Title: Mitochondrial complexome of human HEK293T cells lacking the microprotein CRISTA (SMIM26) versus scramble control

CRISTA (SMIM26) is a small inner mitochondrial membrane protein. It binds the serine transporter SFXN1 and the mitochondrial ribosome, and it supports the synthesis of the complex I subunit ND5. CRISTA knockout and scramble control HEK293T cells were SILAC-labelled and mixed before mitochondria were isolated. The mitochondria were then solubilized with digitonin and their native complexes separated by blue native electrophoresis and analysed slice by slice with mass spectrometry.

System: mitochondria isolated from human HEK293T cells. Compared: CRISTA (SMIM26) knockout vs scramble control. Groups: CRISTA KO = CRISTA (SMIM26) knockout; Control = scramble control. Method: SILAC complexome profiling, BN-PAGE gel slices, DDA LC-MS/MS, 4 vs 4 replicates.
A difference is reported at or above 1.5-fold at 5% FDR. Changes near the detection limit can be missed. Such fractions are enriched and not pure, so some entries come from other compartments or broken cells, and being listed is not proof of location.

Of 2869 proteins compared, 5 were higher and 46 lower in “CRISTA KO” than in “Control”.

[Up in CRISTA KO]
ANXA1 (Annexin A1): 7.6×, 2/2 agree
DMAC2 (Distal membrane-arm assembly complex protein 2): 1.7×, 4/4 agree
B4GALT5 (Beta-1,4-galactosyltransferase 5): 1.7×, 4/4 agree
LGALS3BP (Galectin-3-binding protein): 1.6×, 4/4 agree
FOXRED1 (FAD-dependent oxidoreductase domain-containing protein 1): 1.5×, 4/4 agree

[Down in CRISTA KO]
CD63 (CD63 molecule): 2.9×, 4/4 agree
SMIM26 (Small integral membrane protein 26): 2.8×, 4/4 agree
FTL (Ferritin light chain): 2.4×, 4/4 agree
TSPAN3 (Tetraspanin 3): 2.4×, 4/4 agree
NDUFA7 (NADH dehydrogenase [ubiquinone] 1 alpha subcomplex subunit 7): 2.4×, 4/4 agree
FTH1 (Ferritin): 2.3×, 4/4 agree
MT-ND5 (NADH-ubiquinone oxidoreductase chain 5): 2.3×, 4/4 agree
NDUFS4 (NADH dehydrogenase [ubiquinone] iron-sulfur protein 4, mitochondrial): 2×, 4/4 agree
NDUFB9 (NADH dehydrogenase [ubiquinone] 1 beta subcomplex subunit 9): 2×, 4/4 agree
NDUFB8 (NADH dehydrogenase [ubiquinone] 1 beta subcomplex subunit 8, mitochondrial): 2×, 4/4 agree
NDUFB7 (NADH dehydrogenase [ubiquinone] 1 beta subcomplex subunit 7): 2×, 4/4 agree
SLC35F6 (Solute carrier family 35 member F6): 2×, 4/4 agree
MFSD12 (Major facilitator superfamily domain-containing protein 12): 1.9×, 4/4 agree
NDUFA12 (NADH dehydrogenase [ubiquinone] 1 alpha subcomplex subunit 12): 1.9×, 4/4 agree
LAMTOR4 (Ragulator complex protein LAMTOR4): 1.9×, 4/4 agree
KDELR2 (ER lumen protein-retaining receptor 2): 1.9×, 4/4 agree
NDUFV3 (NADH dehydrogenase [ubiquinone] flavoprotein 3, mitochondrial): 1.9×, 4/4 agree
SERINC1 (Serine incorporator 1): 1.9×, 4/4 agree
SLC38A2 (Sodium-coupled neutral amino acid symporter 2): 1.9×, 4/4 agree
SLC19A1 (Reduced folate transporter): 1.9×, 4/4 agree
TSPAN6 (Tetraspanin-6): 1.9×, 4/4 agree
NDUFV1 (NADH dehydrogenase [ubiquinone] flavoprotein 1, mitochondrial): 1.8×, 4/4 agree
NDUFA11 (NADH dehydrogenase [ubiquinone] 1 alpha subcomplex subunit 11): 1.8×, 4/4 agree
NDUFB3 (NADH dehydrogenase [ubiquinone] 1 beta subcomplex subunit 3): 1.8×, 4/4 agree
STOM (Stomatin): 1.8×, 4/4 agree
TTYH3 (Protein tweety homolog 3): 1.7×, 4/4 agree
NDUFS1 (NADH-ubiquinone oxidoreductase 75 kDa subunit, mitochondrial): 1.7×, 4/4 agree
NDUFV2 (NADH dehydrogenase [ubiquinone] flavoprotein 2, mitochondrial): 1.7×, 4/4 agree
SPPL2A (Signal peptide peptidase-like 2A): 1.7×, 4/4 agree
LMBRD1 (LMBR1 domain containing 1): 1.7×, 4/4 agree
LAMP1 (Lysosome-associated membrane glycoprotein 1): 1.7×, 4/4 agree
NEU1 (Sialidase-1): 1.7×, 4/4 agree
LAMP2 (Lysosome-associated membrane glycoprotein 2): 1.6×, 4/4 agree
SPNS1 (Protein spinster homolog 1): 1.6×, 4/4 agree
SLC49A4 (Solute carrier family 49 member 4): 1.6×, 4/4 agree
NDUFAB1 (Acyl carrier protein, mitochondrial): 1.6×, 4/4 agree
SYPL1 (Synaptophysin-like protein 1): 1.6×, 4/4 agree
LNPEP (Leucyl-cystinyl aminopeptidase): 1.6×, 4/4 agree
ATP6V1H (V-type proton ATPase subunit H): 1.6×, 4/4 agree
ATP6V1E1 (V-type proton ATPase subunit E 1): 1.5×, 4/4 agree
NDUFS5 (NADH dehydrogenase [ubiquinone] iron-sulfur protein 5): 1.5×, 4/4 agree
NDUFA9 (NADH dehydrogenase [ubiquinone] 1 alpha subcomplex subunit 9, mitochondrial): 1.5×, 4/4 agree
SCARB2 (Scavenger receptor class B member 2): 1.5×, 4/4 agree
SYNGR2 (Synaptogyrin-2): 1.5×, 4/4 agree
ATP6V1C1 (V-type proton ATPase subunit C 1): 1.5×, 4/4 agree
ATP6V1A (V-type proton ATPase catalytic subunit A): 1.5×, 4/4 agree

SMIM26 itself is lower in the knockout, and many complex I subunits fall together with it. These include the mtDNA-encoded ND5 and the N-module subunits NDUFV1, NDUFV2, NDUFS1 and NDUFS4, in keeping with stalled complex I assembly, while the assembly factors DMAC2 and FOXRED1 are higher. A second set of lower proteins are from lysosomes, endosomes and the plasma membrane, including CD63, tetraspanins, LAMTOR4 and a V-ATPase subunit, along with both chains of the cytosolic iron-storage protein ferritin; because the cells were mixed before fractionation, these differences are unlikely to come from uneven isolation.